Cldn10 (Claudin-10), Mus musculus

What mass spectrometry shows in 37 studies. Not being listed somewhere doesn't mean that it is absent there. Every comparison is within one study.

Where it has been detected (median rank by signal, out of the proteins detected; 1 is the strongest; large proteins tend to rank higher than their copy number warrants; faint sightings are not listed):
submandibular gland; #1800 of 3900 (1 study)
pancreas; #2500 of 7400 (2 studies, 2200 to 2700)
astrocytes; #2500 of 6200 (1 study)
glomerulus; #2200 of 4100 (2 studies, 1600 to 2900)
striatum; #3100 of 7800 (1 study)
sublingual gland; #2300 of 3900 (1 study)
hippocampus; #2900 of 5300 (9 studies, middle half 2400 to 4000)
cortex; #3200 of 6700 (1 study)
kidney; #3500 of 6700 (8 studies, middle half 2500 to 4500)
brain; #3700 of 6700 (9 studies, middle half 3500 to 4600)
thalamus; #4400 of 8800 (1 study)
hypothalamus; #4100 of 7100 (2 studies, 3800 to 4300)
kidney tubules; #4000 of 6600 (1 study)

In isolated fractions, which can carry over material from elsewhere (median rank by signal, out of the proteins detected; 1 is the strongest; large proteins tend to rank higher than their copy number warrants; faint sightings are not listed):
striatum, synaptosomes; #2300 of 7800 (1 study)
brain microvessels, microvascular fragments; #2600 of 9100 (1 study)

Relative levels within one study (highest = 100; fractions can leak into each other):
dorsal spinal cord 100

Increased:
brain of C57BL/6J mice; 4 weeks vs 1 week of age: 2.3-fold (n=9)
hippocampus of mice; Nrf2 knockout vs wild type: 2.3-fold (n=6)
kidney of C57BL/6J mice; 4 weeks vs 1 week of age: 2.5-fold (n=10)

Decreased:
kidney of male mice; ischemia-reperfusion injury vs sham, both on control diet: 1.9-fold (n=3)
pancreas of mice; cerulein-induced acute pancreatitis vs sham: 2.5-fold (n=6)

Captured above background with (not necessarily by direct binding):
streptavidin pull-downs of biotinylated proteins from cortex of adult mice with astrocyte-specific AAV expression; astrocyte TurboID pull-down vs tdTomato control pull-down, both PBS-injected: 4-fold (n=3)
streptavidin pull-downs of biotinylated proteins from isolated cortical blood vessels of adult mice with astrocyte-specific AAV expression; astrocyte TurboID endfoot pull-down vs tdTomato control pull-down, both PBS-injected: 4.2-fold (n=3)
streptavidin pull-downs of biotinylated proteins from isolated cortical blood vessels of adult mice with astrocyte-specific AAV expression; astrocyte TurboID endfoot pull-down vs tdTomato control pull-down, both LPS-injected: quantified only in TurboID LPS (n=3)

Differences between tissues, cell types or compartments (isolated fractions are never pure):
Mus musculus; dorsal spinal cord vs dorsal root ganglia: quantified only in Spinal cord (n=6)